# Cavia porcellus CAPZA2 – F-actin-capping protein subunit alpha [Q07E10]

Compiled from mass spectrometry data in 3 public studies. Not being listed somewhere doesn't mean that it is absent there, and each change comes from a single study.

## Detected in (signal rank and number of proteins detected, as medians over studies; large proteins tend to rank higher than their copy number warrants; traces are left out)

* cochlea  #240 of 1300 (1 study)
* sclera  #640 of 6100 (1 study)
* choroid  #700 of 6700 (1 study)
* retina  #1000 of 6600 (1 study)

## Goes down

* aortic constriction plus isoproterenol heart failure vs sham control [left ventricle free wall of guinea pig hearts]: 1.3-fold (n=4)